NC-1 probe targets enriched from human HepG2 liver cancer cells

HepG2 hepatocellular carcinoma cells were labelled for one hour with NC-1, an alkyne-tagged analogue of the cytotoxic and anti-migratory natural product neocarzilin A, or with DMSO vehicle. After lysis, probe-modified proteins were linked to biotin by click chemistry and pulled down on avidin beads.

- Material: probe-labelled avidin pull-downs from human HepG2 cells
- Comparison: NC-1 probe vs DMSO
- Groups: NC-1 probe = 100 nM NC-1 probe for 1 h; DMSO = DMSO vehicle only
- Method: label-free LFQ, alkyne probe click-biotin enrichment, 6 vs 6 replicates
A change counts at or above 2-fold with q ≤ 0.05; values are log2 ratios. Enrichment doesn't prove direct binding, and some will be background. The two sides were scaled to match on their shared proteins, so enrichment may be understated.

Of 1975 proteins tested, 1 was enriched.

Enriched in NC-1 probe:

| gene | description | log2 fold change |
| --- | --- | --- |
| VAT1 | Synaptic vesicle membrane protein VAT-1 homolog | +4.2 |

The VAT-1 homolog, a membrane-associated quinone oxidoreductase-like protein, stands out against the vehicle background. Its capture in a liver cancer line as well as a breast cancer line points to it as a shared covalent target.